# At1g71790, F-actin-capping protein subunit beta in Arabidopsis thaliana

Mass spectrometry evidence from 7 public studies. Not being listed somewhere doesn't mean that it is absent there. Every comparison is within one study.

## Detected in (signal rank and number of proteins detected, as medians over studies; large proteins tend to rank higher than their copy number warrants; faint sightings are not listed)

- seed	#1900 of 7800 (1 study)
- seedling	#3300 of 5800 (3 studies, 3200 to 3900)
- root	#4200 of 7100 (2 studies, 3400 to 5100)

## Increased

- whole seedlings of Arabidopsis thaliana Col-0 grown 3 days in the dark; 24 h white light vs 0 h (etiolated): 1.9× (n=3)